## TG 18:1_37:3

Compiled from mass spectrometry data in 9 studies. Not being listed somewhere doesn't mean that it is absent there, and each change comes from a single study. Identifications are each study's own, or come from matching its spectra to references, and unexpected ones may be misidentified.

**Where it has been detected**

- blood plasma (Homo sapiens)	3 studies
- blood serum (Homo sapiens)	1 study
- umbilical cord blood plasma (Homo sapiens)	1 study
- MCF-7 cells (Homo sapiens)	1 study
- T-47D cells (Homo sapiens)	1 study
- A549 cells (Homo sapiens)	1 study
- bone marrow-derived macrophages (Mus musculus)	1 study
- liver (Mus musculus)	1 study

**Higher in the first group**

- bone marrow-derived macrophages from male C57BL/6J mice; acetylated LDL preload vs untreated: 5.8× (n=4)
- bone marrow-derived macrophages from male C57BL/6J mice; TLR3 ligand (48 h) vs untreated: 16× (n=4)
- bone marrow-derived macrophages from male C57BL/6J mice; TLR4 ligand (48 h) vs untreated: 17× (n=4)
- bone marrow-derived macrophages from male C57BL/6J mice; TLR7 ligand (48 h) vs untreated: 1.8× (n=4); this study has 5 more such comparisons
- bone marrow-derived macrophages differentiated in culture from C57BL/6J mice; TLR3 ligand (24 h) vs untreated: 3.4× (n=4)
- bone marrow-derived macrophages differentiated in culture from C57BL/6J mice; TLR4 ligand (24 h) vs untreated: 1.8× (n=4)
- bone marrow-derived macrophages differentiated in culture from C57BL/6J mice; TLR3 ligand (48 h) vs untreated: 14× (n=4)
- bone marrow-derived macrophages differentiated in culture from C57BL/6J mice; TLR4 ligand (48 h) vs untreated: 6.3× (n=4)
- bone marrow-derived macrophages differentiated in culture from C57BL/6J mice; TLR7 ligand (48 h) vs untreated: 2.8× (n=4)
- bone marrow-derived macrophages from C57BL/6J mice; TLR2 ligand (48 h) vs untreated: 1.8× (n=4)
- bone marrow-derived macrophages from C57BL/6J mice; TLR3 ligand (48 h) vs untreated: 26× (n=4)
- bone marrow-derived macrophages from C57BL/6J mice; TLR4 ligand (48 h) vs untreated: 6.7× (n=4)
- bone marrow-derived macrophages from C57BL/6J mice; TLR7 ligand (48 h) vs untreated: 6.7× (n=4); this study has 2 more such comparisons
- bone marrow-derived macrophages from C57BL/6J mice, wild-type; interferon-gamma vs untreated: 3.8× (n=4)
- bone marrow-derived macrophages from C57BL/6J mice, wild-type; TLR3 ligand vs untreated: 11× (n=4)
- bone marrow-derived macrophages from C57BL/6J mice, wild-type; TLR4 ligand vs untreated: 4.3× (n=4)
- bone marrow-derived macrophages from C57BL/6J mice, wild-type; TLR4 ligand plus interferon-gamma vs untreated: 7.6× (n=4); this study has 3 more such comparisons
- human MCF-7 breast cancer cells; giredestrant (1 nM, 7 days) vs DMSO: 1.5× (n=4)
- human MCF-7 breast cancer cells; palbociclib (200 nM, 7 days) vs DMSO: 1.6× (n=4)
- human MCF-7 breast cancer cells; giredestrant plus palbociclib (7 days) vs DMSO: 4.1× (n=4)

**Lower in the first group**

- bone marrow-derived macrophages from male C57BL/6J mice; TLR2 ligand (48 h) vs untreated: quantified only in untreated (n=4)